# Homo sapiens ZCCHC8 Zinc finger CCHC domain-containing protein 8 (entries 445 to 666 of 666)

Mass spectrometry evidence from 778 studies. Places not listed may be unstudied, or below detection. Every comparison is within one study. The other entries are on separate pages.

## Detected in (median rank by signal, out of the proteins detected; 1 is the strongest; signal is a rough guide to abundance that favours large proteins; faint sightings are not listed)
  HFFF2 cells	#3700 of 6700 (1 study)
  prostate cancer organoids	#3800 of 7100 (1 study)
  bone marrow mesenchymal stromal cells	#3400 of 5800 (1 study)
  breast tumor	#3100 of 4900 (3 studies, 1700 to 4400)
  articular chondrocytes	#3800 of 7200 (1 study)
  tonsil	#3200 of 5000 (1 study)
  primary hepatocytes	#3300 of 5400 (2 studies, 3200 to 3500)
  stem cell-derived islets	#3100 of 4700 (1 study)
  colon	#3200 of 4800 (3 studies, 2400 to 4500)
  cervical squamous cell carcinoma cells	#3700 of 6300 (1 study)
  astrocytes	#3400 of 5600 (1 study)
  cerebral organoids	#3900 of 7200 (4 studies, 2900 to 4900)
  exocrine pancreas	#3800 of 6700 (1 study)
  endothelial colony forming cells	#4200 of 8300 (1 study)
  Capan-2 cells	#3200 of 4900 (1 study)
  LX-2 cells	#4000 of 7300 (2 studies, 3900 to 4100)
  blood outgrowth endothelial cells	#4300 of 8300 (1 study)
  CD4+ CAR-T cells	#3300 of 5100 (1 study)
  HPNE cells	#3300 of 4900 (1 study)
  cortical organoids	#3300 of 4800 (1 study)
  skin	#3400 of 5300 (2 studies, 3100 to 3800)
  pancreatic islets	#3400 of 5200 (2 studies, 2400 to 4400)
  hepatocytes	#3500 of 5200 (1 study)
  HEK293T cells (Homo sapiens with Severe acute respiratory syndrome coronavirus 2)	#3500 of 5200 (1 study)
  colon mucosa	#3400 of 4900 (1 study)
  metastatic pancreatic ductal adenocarcinoma tumor	#4000 of 7000 (1 study)
  NCI-H1975 cells	#4300 of 7900 (1 study)
  MNT-1 cells	#3700 of 5800 (2 studies, 2400 to 5000)
  A673 cells	#3800 of 5900 (2 studies, 3400 to 4100)
  intestinal organoid monolayers (Homo sapiens with microbial community)	#3900 of 6300 (1 study)
  tumor pericytes	#3700 of 5600 (1 study)
  HFF-1 cells	#4200 of 7200 (2 studies, 2900 to 5500)
  jejunal mucosa	#4000 of 6400 (1 study)
  bronchial epithelial cells (Homo sapiens with Severe acute respiratory syndrome coronavirus 2)	#3700 of 5400 (1 study)
  LS174T cells	#3900 of 6000 (1 study)
  kidney cortex	#4000 of 6200 (1 study)
  bronchial epithelial cells	#3800 of 5500 (1 study)
  bronchial epithelial cells (Homo sapiens with Severe acute respiratory syndrome-related coronavirus)	#3800 of 5400 (1 study)
  microglia	#4400 of 7200 (1 study)
  LNCaP AI cells	#4200 of 6700 (1 study)
  placenta barrier model	#4400 of 7200 (1 study)
  MFM223 and MDA-MB-231 cells	#4300 of 6900 (1 study)
  synovial membrane	#4300 of 7000 (1 study)
  enteroids	#4200 of 6300 (1 study)
  Mast97 cells	#4900 of 8700 (1 study)
  exocrine pancreas parenchyma	#4000 of 5900 (1 study)
  differentiated neural progenitor cells	#4100 of 5900 (1 study)
  iPSC-derived midbrain dopaminergic neurons	#4400 of 6800 (2 studies, 4300 to 4400)
  KCNR cells	#5000 of 8700 (1 study)
  colon goblet cells	#4400 of 6800 (1 study)
  liver sinusoidal endothelial cells	#4400 of 6800 (1 study)
  skin organoid epidermis	#4600 of 7100 (1 study)
  retinal pigment epithelium	#4600 of 7100 (1 study)
  valve interstitial cells	#5000 of 7600 (1 study)
  MAST109 cells	#5500 of 8700 (1 study)
  iPSC-derived dopaminergic neurons	#5700 of 8800 (1 study)
  head and neck squamous cell carcinoma tumor	#6300 of 9200 (1 study)

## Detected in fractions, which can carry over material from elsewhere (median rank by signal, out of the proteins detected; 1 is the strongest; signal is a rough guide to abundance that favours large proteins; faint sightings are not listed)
  HL-60 cells, nucleus	#190 of 1300 (1 study)
  foreskin fibroblasts, nucleus	#680 of 4500 (1 study)
  U2OS cells, nucleus	#590 of 3100 (1 study)
  fibroblasts, nucleus	#870 of 6600 (1 study)
  HCT116 cells, nucleus	#520 of 2300 (1 study)
  fibroblasts, nucleus (Homo sapiens with Murine respirovirus)	#920 of 6600 (1 study)
  HEK293 cells, chromatin	#790 of 4500 (1 study)
  MDA-MB-231 cells, nucleus	#910 of 4600 (1 study)
  U2OS cells, microtubule-enriched residue	#790 of 2800 (1 study)
  RPE1 cells, chromatin	#1000 of 4600 (1 study)
  naive pluripotent stem cells, chromatin	#1100 of 5600 (1 study)
  HEK293F cells, nucleus	#1300 of 5100 (1 study)
  Huh7 cells, nucleus	#1200 of 4200 (1 study)
  NGP cells, plasma membrane	#1500 of 5500 (1 study)

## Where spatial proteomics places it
  nucleus	U2OS cells, NCI-H1568 cells, NCI-H1975 cells, NCI-H2009 cells, NCI-H727 cells, Flp-In 293 cells, HEK293 cells, SGBS preadipocytes, iNeurons, CFBE41o- cells
  high-density nucleosol, including ribosome	HCC827 cells, MCF7 cells, U251 cells

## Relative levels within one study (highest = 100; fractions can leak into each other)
  HT-29 cells 100, induced pluripotent stem cells 71, RKO cells 32
  NB4 cells 100, ML-2 cells 91, RS4;11 cells 85, Kasumi-1 cells 82, down to SET-2 cells 35
  KYSE-270 cells 100, COR-L24 cells 85, SU.86.86 cells 63, TT cells 47
  Jurkat cells 100, SK-N-AS cells 64, HEK293T cells 53, CAL-33 cells 33
  Hep3B cells 100, HLE cells 96, PH5CH hepatocytes 89, HLF cells 78, down to HuH-1 cells 35
  K562 cells 100, Jurkat cells 75, A431 cells 75, BLM cells 74, down to NCI-H1975 cells 42
  Panc 10.05 cells 100, AsPC-1 cells 93, PANC-1 cells 77, MIA PaCa-2 cells 48, down to SW1990 cells 18
  Hep3B cells 100, PH5CM-LTb1 cells 99, HLE cells 96, PH5CH-LTm cells 91, down to HuH-1 cells 35
  NCI-H23 cells culture medium 100, NCI-H1975 cells culture medium 49, NCI-H1437 cells culture medium 31
  astrocytes 100, GIN8 cells 74, GIN31 cells 38, GIN28 cells 13
  A2780 cells 100, IGROV1 cells 74, NIH:OVCAR-3 cells 68, JHOC-5 cells 64, down to KURAMOCHI cells 32
  K562 cells 100, NOMO-1 cells 78, MOLM-16 cells 47

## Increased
  CR-1-31-B (10 nM, 36 h) vs DMSO — human A375 melanoma cells — 1.5x (n=4)
  interferon gamma (600 ng/ml, 48 h) vs DMSO vehicle control — colorectal cancer patient-derived organoid cells expanded in culture — 1.7x (n=3)
  HCMV infection (72 h) vs mock, in wild-type cells — human HFF-1 foreskin fibroblasts — 2x (n=4)
  HCMV infection (72 h) vs mock, in ZAP knockout cells — human HFF-1 foreskin fibroblasts — 2.9x (n=4)
  iPSC 201B7 vs parental dermal fibroblasts — human induced pluripotent stem cells 201B7 vs human dermal fibroblasts HDF1388 in culture — 3.8x (n=3)
  day 7 of differentiation vs day 0 iPSCs — human Ff-I01 iPSCs differentiated into hepatocyte-like cells in 2D culture — 1.3x (n=3)
  day 17 of differentiation vs day 0 iPSCs — human Ff-I01 iPSCs differentiated into hepatocyte-like cells in 2D culture — 1.5x (n=2)
  differentiation day 4 (96 h) vs proliferating myoblasts (day -1) — immortalized human KM155C25 skeletal muscle satellite cells — 1.3x (n=3)
  hepatocellular carcinoma tumor vs adjacent non-tumor tissue — liver tissue from patients with hepatocellular carcinoma — 2.7x (n=124)
  MDA-MB-231 triple-negative breast cancer cells vs non-tumorigenic MCF-10A cells — human MDA-MB-231 breast cancer cells vs human MCF-10A breast epithelial cells — 2.1x (n=9)
  JPH203 vs untreated — human MIA PaCa-2 pancreatic cancer cells — 1.3x (n=3)
  500 nM brequinar (7 days) vs DMSO — human PaTu-8902 pancreatic cancer cells — 1.3x (n=3)
  5 uM brequinar (7 days) vs DMSO — human PaTu-8902 pancreatic cancer cells — 1.5x (n=3)
  palbociclib 6 days vs 2 days — human RPE1 cells arrested in G1 with palbociclib — 1.3x (n=3)
  10 µM TBBPA vs DMSO (8 days) — in vitro differentiated human SGBS adipocytes — 2.6x (n=4)
  retinoic acid (7 days) vs vehicle — human SH-SY5Y neuroblastoma cells — quantified only in RA 7 d (n=3)
  differentiated vs undifferentiated, wild type — human SH-SY5Y neuroblastoma cells — 1.6x (n=3)
  oxaliplatin vs untreated, both with OGT knockdown — human SW620 colorectal cancer cells — 5.9x (n=3)
  SW620 vs SW480 cells — human SW620 colorectal adenocarcinoma cells vs human SW480 colorectal adenocarcinoma cells — 1.4x (n=3)

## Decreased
  6 Gy irradiation (48 h) vs untreated, in PBRM1 knockout cells — human 1BR3-hTERT immortalized fibroblasts — 1.5x (n=2)
  osteogenic induction for 14 days vs growth medium (day 0), mock control cells — human ASC/TERT1 adipose-derived mesenchymal stem cells carrying an empty vector — 1.7x (n=3)
  cortical organoids (IDMA medium) vs undifferentiated iPSCs — 10-week cortical organoids differentiated from human induced pluripotent stem cells vs human induced pluripotent stem cells (UCLiOO017-A-1 line) — 12x (n=3)
  rosiglitazone vs solvent control — adipocytes differentiated in culture from stromal vascular fraction cells of human subcutaneous adipose tissue — 1.8x (n=7)
  Barrett's esophagus vs normal esophagus — esophageal biopsies from humans — 1.7x (n=5)
  doxycycline-induced EWSR1-FLI1 knockdown vs untreated — human EW-1 Ewing sarcoma cells with doxycycline-inducible EWSR1-FLI1 shRNA — 1.5x (n=3)
  gefitinib-resistant HCC827/GR vs parental HCC827 — human HCC827 lung adenocarcinoma cells — 1.5x (n=3)
  chronic heat stress 39 °C for 4 days vs 37 °C, wild type — human HEK293T cells — 1.7x (n=3)
  MG132 vs DMSO in complete medium — human HEK293T cells — 1.5x (n=4)
  MG132 vs DMSO in cysteine-free medium — human HEK293T cells — 1.9x (n=4)
  miR-940 overexpression vs control pre-miR transfection — human HT-1080 fibrosarcoma cells — 1.7x (n=4)
  replicative senescent vs proliferative, both ATP-supplemented — NP-40-insoluble fraction of human IMR90 lung fibroblasts — 1.6x (n=4)
  replicative senescent vs proliferative — total lysate of human IMR90 lung fibroblasts — 1.6x (n=4)
  Inflachromene (5 days) vs untreated — proliferative early-passage human IMR90 lung fibroblasts — 2.7x (n=3)
  Ngn2-induced neurons (18 days) vs hiPSCs — human hiPSC-derived Ngn2-induced neurons vs human hiPSCs — 54x (n=2)
  day 7 of neuronal induction vs undifferentiated iPSCs — human iPSC-derived cells carrying doxycycline-inducible NGN2, cultured feeder-free — 3.9x (n=3)
  day 14 of neuronal induction vs undifferentiated iPSCs — human iPSC-derived cells carrying doxycycline-inducible NGN2, cultured feeder-free — 3.6x (n=3)
  day 60 vs day 5 of maturation, wild type — human iPSC-derived cardiomyocytes — 3.9x (n=3)
  day 60 vs day 5 of maturation, cTnC D65A mutant — human iPSC-derived cardiomyocytes — 5.1x (n=3)
  day 17 of differentiation vs day 0 — human induced pluripotent stem cells differentiated into keratinocytes in culture — 2.1x (n=5)
  day 7 of neuronal differentiation vs undifferentiated iPSCs — human KOLF2.1J iPSCs differentiated into neurons in culture — 1.7x (n=5)
  day 10 of neuronal differentiation vs undifferentiated iPSCs — human KOLF2.1J iPSCs differentiated into neurons in culture — 1.9x (n=5)
  day 14 of neuronal differentiation vs undifferentiated iPSCs — human KOLF2.1J iPSCs differentiated into neurons in culture — 2.4x (n=5)
  day 21 of neuronal differentiation vs undifferentiated iPSCs — human KOLF2.1J iPSCs differentiated into neurons in culture — 3.2x (n=5)
  day 28 of neuronal differentiation vs undifferentiated iPSCs — human KOLF2.1J iPSCs differentiated into neurons in culture — 3.3x (n=5)
  imatinib-resistant ImR vs parental K562, both drug-free — human K562 chronic myeloid leukemia cells and their imatinib-resistant derivative ImR — 1.5x (n=4)
  10 nM R1881 vs ethanol vehicle — human LNCaP cells grown in charcoal-stripped serum medium — 1.7x (n=3)
  palbociclib (7 days) vs DMSO, in serum-containing medium — human MDA-MB-231 breast cancer cells — 2.1x (n=2)
  palbociclib (7 days) vs DMSO, serum-free medium for the last 24 h — human MDA-MB-231 breast cancer cells — 2.2x (n=3)
  radioresistant vs parental (radiosensitive) — human MDA-MB-231 triple-negative breast cancer cells — 2.8x (n=3)
  wheldone (1 µM, 24 h) vs DMSO — human OV231 ovarian cancer cells — 1.7x (n=3)
  PC3 prostate cancer cells vs benign RWPE-1 cells, both in MEM — human PC3 prostate cancer cells vs human RWPE-1 benign prostate epithelial cells — 2.3x (n=3)
  STAU1 knockdown vs control — human RD embryonal rhabdomyosarcoma cells — 1.5x (n=3)
  day 3 vs day 0 of neuronal induction, 2D culture — human ReNcell neural stem cells differentiated into neurons — 1.5x (n=2)
  day 8 vs day 0 of neuronal induction, 2D culture — human ReNcell neural stem cells differentiated into neurons — 1.7x (n=2)
  day 18 vs day 0 of neuronal induction, 2D culture — human ReNcell neural stem cells differentiated into neurons — 2.7x (n=2)
  day 3 vs day 0 of neuronal induction, 3D culture — human ReNcell neural stem cells differentiated into neurons — 1.3x (n=2); this study has 2 more such comparisons
  palbociclib alone (enlarged) vs palbociclib plus Torin1 for 6 days — human RPE1 cells arrested in G1 with palbociclib — 1.4x (n=3)
  MZ1-resistant vs parental — human SUM159 breast cancer cells — 1.5x (n=4)
  20 nm ammonium gold nanoparticles (15 µg/mL, 24 h) vs untreated — undifferentiated human THP-1 monocytic cells — 1.6x (n=3)
  H2O2 (20 min) vs untreated — chromatin fraction of human U2OS cells — 1.9x (n=4)
  H2O2 (60 min) vs untreated — chromatin fraction of human U2OS cells — 4x (n=4)
  DON plus prostratin vs untreated — human U937 promonocytic cells — 1.4x (n=3)
  TA shRNA knockdown vs no knockdown, both with doxycycline for 9 days — human WaGa Merkel cell carcinoma cells — 1.6x (n=3)
  aging vs control — human WI-38 fibroblast cells — 3.3x

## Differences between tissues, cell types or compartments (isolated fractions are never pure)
  nucleus vs cytosol, resting cells — Homo sapiens CD4+ T cells — 5.9x higher (n=3)
  nucleus vs cytoplasm in mock-infected cells — Homo sapiens cultured cells — 50x higher (n=4)
  fibroblasts vs iPSCs — Homo sapiens — 1.6x lower (n=3)
  foreskin fibroblasts vs H9 embryonic stem cells — Homo sapiens — 1.3x lower (n=3)
  foreskin fibroblasts vs HS980 embryonic stem cells — Homo sapiens — 1.4x lower (n=3)
  nuclear vs cytoplasmic fraction, mock-infected — Homo sapiens foreskin fibroblasts — 7.6x higher (n=3)
  HCT116 vs HCT15 cells, both with BSA vehicle — Homo sapiens — 2.1x lower (n=6)
  nuclear fraction vs cytoplasmic fraction — Homo sapiens HEK293F cells — 7.4x higher (n=4)
  HT-29 cells vs iPSCs — Homo sapiens — 1.3x higher (n=3)
  neurites vs somata, wild-type ZNF804A — Homo sapiens iPSC-derived cortical neurons — 2.7x lower (n=5)
  KURAMOCHI vs NIHOVCAR3 cells — Homo sapiens — 2.1x lower (n=6)
  PC3 vs 22RV1 cells, both vehicle controls in full medium — Homo sapiens — 2.6x lower (n=2)
  RKO cells vs iPSCs — Homo sapiens — 2.2x lower (n=3)
  SCC-25 cells vs HSC-6 cells — Homo sapiens — 1.6x lower (n=3)
  fibroblast-like synoviocytes vs mesenchymal stromal cells — Homo sapiens — 2.1x lower (n=5)

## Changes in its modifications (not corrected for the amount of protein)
  K160 acetylation (Q6NZY4): HDAC3 knockout with catalytically inactive HDAC3 vs wild type — human HAP1 cells — 2x higher (n=3)
  K575 acetylation (Q6NZY4): MS-275 (3 µM, 24 h) vs untreated — human HAP1 cells — 1.5x lower (n=3)
  S424 phosphorylation (Q6NZY4): USP7 inhibitor (4 h) vs untreated — human retinal pigment epithelial cells — 1.3x lower (n=2)
  S424 phosphorylation (Q6NZY4): okadaic acid vs untreated — human retinal pigment epithelial cells — 2.1x lower (n=3)
  S424 phosphorylation (Q6NZY4): 4 days vs 0 min of differentiation — human pluripotent stem cells differentiating into cerebral organoids — 1.7x higher (n=4)
  S427 phosphorylation (Q6NZY4): CT45 siRNA vs control siRNA, untreated — human 59M ovarian cancer cells — 9.2x higher (n=4)
  S427 phosphorylation (Q6NZY4): PIM3 overexpression vs control — human liver cancer cells — 2.3x lower (n=3)
  S427 phosphorylation (Q6NZY4): cisplatin for 24 h vs untreated, V5 control cells — human OVCAR5 ovarian cancer cells — 15x higher (n=4)
  S427 phosphorylation (Q6NZY4): USP7 inhibitor (2 h) vs untreated — human retinal pigment epithelial cells — 1.3x lower (n=3)
  S427 phosphorylation (Q6NZY4): DYRK1A(WT)-SFB overexpression vs parental — human RPE-1 retinal pigment epithelial cells — 2.1x lower (n=4)
  S427 phosphorylation (Q6NZY4): kinase-dead DYRK1A(K188R)-SFB vs wild-type DYRK1A-SFB overexpression — human RPE-1 retinal pigment epithelial cells — 2x higher (n=4)
  S498 phosphorylation (Q6NZY4): HBSS starvation (1 h) vs fed DMEM — human A549 cells — 3.5x higher (n=6)
  S500 phosphorylation (Q6NZY4): HBSS starvation (1 h) vs fed DMEM — human A549 cells — 2.2x lower (n=6)
  S500 phosphorylation (Q6NZY4): USP7 inhibitor (4 h) vs untreated — human retinal pigment epithelial cells — 1.4x higher (n=2)
  S500 phosphorylation (Q6NZY4): DYRK1A(WT)-SFB overexpression vs parental — human RPE-1 retinal pigment epithelial cells — 1.9x lower (n=4)
  S500 phosphorylation (Q6NZY4): kinase-dead DYRK1A(K188R)-SFB vs wild-type DYRK1A-SFB overexpression — human RPE-1 retinal pigment epithelial cells — 1.9x higher (n=4)
  S597 phosphorylation (Q6NZY4): 2 µM rosiglitazone vs solvent control — differentiated human SGBS adipocytes at day 12 — 2x lower (n=4)
  S598 phosphorylation (Q6NZY4): cisplatin for 24 h vs untreated, V5-CT45 cells — human OVCAR5 ovarian cancer cells — 2.1x higher (n=4)
  S598 phosphorylation (Q6NZY4): 2 µM rosiglitazone vs solvent control — differentiated human SGBS adipocytes at day 12 — 3.8x lower (n=4)
  S598 phosphorylation (Q6NZY4): differentiated adipocytes (solvent) vs preadipocytes — differentiated human SGBS adipocytes at day 12 vs human SGBS preadipocytes — 1.8x higher (n=4)
  S598 phosphorylation (Q6NZY4): 10 µM ALGERNON (72 h) vs untreated — human U251 glioblastoma cells — 1.9x lower (n=4)
  S640 phosphorylation (Q6NZY4): vvDD-IL2 vaccinia virus infection vs mock — human PANC-1 pancreatic carcinoma cells — 1.4x higher (n=4)
  S658 phosphorylation (Q6NZY4): 30 min anti-IgM stimulation vs unstimulated, both with DMSO solvent — human BL-2 Burkitt lymphoma cells — 1.9x higher (n=2)
  S658 phosphorylation (Q6NZY4): 10% serum (10 min) vs untreated — human BT-474 cells — 1.8x higher (n=4)
  S658 phosphorylation (Q6NZY4): 10% serum (10 min) vs untreated — human cardiac myocytes (HCM) in culture — 3.2x higher (n=4)
  S658 phosphorylation (Q6NZY4): 10% serum (10 min) vs untreated — human DLD-1 cells — 2x higher (n=4)
  S658 phosphorylation (Q6NZY4): USP7 inhibitor (2 h) vs untreated — human retinal pigment epithelial cells — 2.9x higher (n=3)
  S658 phosphorylation (Q6NZY4): USP7 inhibitor (4 h) vs untreated — human retinal pigment epithelial cells — 2.9x higher (n=2)
  S658 phosphorylation (Q6NZY4): okadaic acid vs untreated — human retinal pigment epithelial cells — 1.9x higher (n=3)
  S658 phosphorylation (Q6NZY4): DYRK1B-SFB overexpression (doxycycline, 36 h) vs DYRK1B control line — human RPE1 epithelial cells — 1.7x higher (n=2)
  S658 phosphorylation (Q6NZY4): DYRK1A(WT)-SFB overexpression vs parental — human RPE-1 retinal pigment epithelial cells — 1.9x higher (n=4)
  S658 phosphorylation (Q6NZY4): kinase-dead DYRK1A(K188R)-SFB vs wild-type DYRK1A-SFB overexpression — human RPE-1 retinal pigment epithelial cells — 1.8x lower (n=4)
  S658 phosphorylation (Q6NZY4): SCF (8 min) vs untreated — human skin-derived mast cells cultured from skin — 3x higher (n=3)
  S658 phosphorylation (Q6NZY4): SCF (30 min) vs untreated — human skin-derived mast cells cultured from skin — 4.2x higher (n=3)
  S658 phosphorylation (Q6NZY4): SCF (8 min) vs untreated — human skin-derived mast cells cultured from foreskin tissue — 3x higher (n=3)
  S658 phosphorylation (Q6NZY4): SCF (30 min) vs untreated — human skin-derived mast cells cultured from foreskin tissue — 4.2x higher (n=3)
  T342 phosphorylation (Q6NZY4): vvDD-IL2 vaccinia virus infection vs mock — human PANC-1 pancreatic carcinoma cells — 1.4x higher (n=4)
  T374 phosphorylation (Q6NZY4): 10% serum (10 min) vs untreated — human ML-1 cells — 11x higher (n=4)
  T479 phosphorylation (Q6NZY4): 30 min anti-IgM stimulation vs unstimulated, both with DMSO solvent — human BL-2 Burkitt lymphoma cells — 1.6x lower (n=2)
  T479 phosphorylation (Q6NZY4): copanlisib plus subasumstat (24 h) vs vehicle control (24 h) — human pancreatic ductal adenocarcinoma cells — 1.8x higher (n=3)
  T479 phosphorylation (Q6NZY4): DYRK1B-SFB overexpression (doxycycline, 36 h) vs DYRK1B control line — human RPE1 epithelial cells — 1.4x higher (n=2)
  T479 phosphorylation (Q6NZY4): 4 days vs 0 min of differentiation — human pluripotent stem cells differentiating into cerebral organoids — 2.1x higher (n=4)
  T479 phosphorylation (Q6NZY4): 8 days vs 0 min of differentiation — human pluripotent stem cells differentiating into cerebral organoids — 2.2x higher (n=4)
  T479 phosphorylation (Q6NZY4): LB-100 (4 µM, 12 h) vs untreated — human SW-480 colorectal adenocarcinoma cells — 2.2x higher (n=4)
  T485 phosphorylation (Q6NZY4): 30 min anti-IgM stimulation vs unstimulated, both with DMSO solvent — human BL-2 Burkitt lymphoma cells — 1.7x lower (n=2)
  T485 phosphorylation (Q6NZY4): DYRK1A(WT)-SFB overexpression vs parental — human RPE-1 retinal pigment epithelial cells — 1.8x lower (n=4)
  T485 phosphorylation (Q6NZY4): kinase-dead DYRK1A(K188R)-SFB vs wild-type DYRK1A-SFB overexpression — human RPE-1 retinal pigment epithelial cells — 2x higher (n=4)
  T492 phosphorylation (Q6NZY4): HBSS starvation (1 h) vs fed DMEM — human A549 cells — 2.3x higher (n=6)
  T492 phosphorylation (Q6NZY4): MRTX1257 (24 h) vs DMSO — human NCI-H358 lung cancer cells — 1.7x higher (n=4)
  T492 phosphorylation (Q6NZY4): cisplatin for 24 h vs untreated, V5-CT45 cells — human OVCAR5 ovarian cancer cells — 3.1x higher (n=4)
  T492 phosphorylation (Q6NZY4): copanlisib plus subasumstat (24 h) vs vehicle control (24 h) — human pancreatic ductal adenocarcinoma cells — 1.7x higher (n=3)
  T492 phosphorylation (Q6NZY4): DYRK1A(WT)-SFB overexpression vs parental — human RPE-1 retinal pigment epithelial cells — 1.9x lower (n=4)
  T492 phosphorylation (Q6NZY4): kinase-dead DYRK1A(K188R)-SFB vs wild-type DYRK1A-SFB overexpression — human RPE-1 retinal pigment epithelial cells — 2x higher (n=4)
  T492 phosphorylation (Q6NZY4): MRTX1257 (24 h) vs DMSO — human SW837 colorectal cancer cells — 1.4x higher (n=4)
  T496 phosphorylation (Q6NZY4): MRTX1257 (24 h) vs DMSO — human MIA PaCa-2 pancreatic cancer cells — 1.7x higher (n=4)
  T496 phosphorylation (Q6NZY4): DYRK1A(WT)-SFB overexpression vs parental — human RPE-1 retinal pigment epithelial cells — 1.7x lower (n=4)
  T496 phosphorylation (Q6NZY4): kinase-dead DYRK1A(K188R)-SFB vs wild-type DYRK1A-SFB overexpression — human RPE-1 retinal pigment epithelial cells — 1.7x higher (n=4)
  T59 phosphorylation (Q6NZY4): 10% serum (10 min) vs untreated — human cardiac myocytes (HCM) in culture — 14x lower (n=4)